**Leucine--tRNA ligase (lars-1) in Caenorhabditis elegans**

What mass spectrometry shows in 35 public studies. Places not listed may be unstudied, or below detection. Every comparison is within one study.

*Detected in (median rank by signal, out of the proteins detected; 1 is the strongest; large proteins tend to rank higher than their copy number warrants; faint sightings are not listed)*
- whole animal	no. 280 of 4700 (4 studies, 250 to 330)
- gonad	no. 250 of 2500 (1 study)
- young adult	no. 300 of 3000 (4 studies, 120 to 540)
- larva	no. 330 of 3300 (1 study)
- intestine	no. 330 of 2100 (1 study)
- embryo	no. 320 of 1900 (1 study)
- whole body	no. 620 of 5100 (9 studies, middle half 460 to 850)
- L4 larva	no. 610 of 3800 (2 studies, 420 to 810)
- germline	no. 270 of 720 (1 study)
- whole organism	no. 660 of 4100 (6 studies, 260 to 830)
- dauer larva	no. 580 of 3100 (1 study)
- adult worm	no. 800 of 2100 (1 study)
- gravid adult	no. 1100 of 3400 (1 study)
- whole worm	no. 730 of 1400 (1 study)

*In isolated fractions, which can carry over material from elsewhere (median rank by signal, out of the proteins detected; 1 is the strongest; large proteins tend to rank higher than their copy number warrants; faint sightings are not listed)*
- whole animal, insoluble fraction	no. 300 of 3900 (1 study)
- L4 larva, mitochondria	no. 480 of 5900 (1 study)
- whole animal, polysomes	no. 400 of 2900 (1 study)
- whole-animal lysate, insoluble fraction	no. 400 of 2700 (1 study)
- whole-animal lysate, soluble fraction	no. 840 of 4000 (1 study)

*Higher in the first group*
- L3 larvae (exiting dauer) vs dauer larvae, in whole daf-2(e1370) mutant Caenorhabditis elegans larvae: 2.3x (n=3)
- added Hsp16.2 vs no added chaperone, in insoluble fraction of lysate from non-synchronized hsp-17 deletion Caenorhabditis elegans heated at 37 °C: 1.7x (n=4)

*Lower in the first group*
- daf-2(e1370) vs wild type, both at day 15 of adulthood, in whole adult C. elegans worms: 1.6x (n=4)

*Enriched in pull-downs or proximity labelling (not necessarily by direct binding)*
- unmodified C RNA bait vs beads only, in streptavidin bead pull-downs from gravid adult Caenorhabditis elegans lysate: 5.1x (n=3)
- ENDU-2::EGFP pull-down vs control pull-down, in anti-GFP immunoprecipitates from Caenorhabditis elegans animals: 9x (n=2)

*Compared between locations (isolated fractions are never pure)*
- gonad vs intestine, tissue pooled from five worms, in Caenorhabditis elegans: 1.6x lower (n=4)